rpl7ae (Large ribosomal subunit protein eL8) in Methanococcus maripaludis

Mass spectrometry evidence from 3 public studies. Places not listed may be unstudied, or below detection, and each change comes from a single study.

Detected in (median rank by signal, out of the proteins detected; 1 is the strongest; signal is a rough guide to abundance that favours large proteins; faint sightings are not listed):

- cultured cells; no. 77 of 730 (3 studies, 76 to 90)
- cultured cells (Methanococcus maripaludis with Desulfovibrio vulgaris); no. 340 of 3000 (1 study)

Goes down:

- syntrophic coculture of Methanococcus maripaludis and Desulfovibrio vulgaris; HR2 coculture sample 1000 vs ancestral coculture: 2.4-fold (n=5)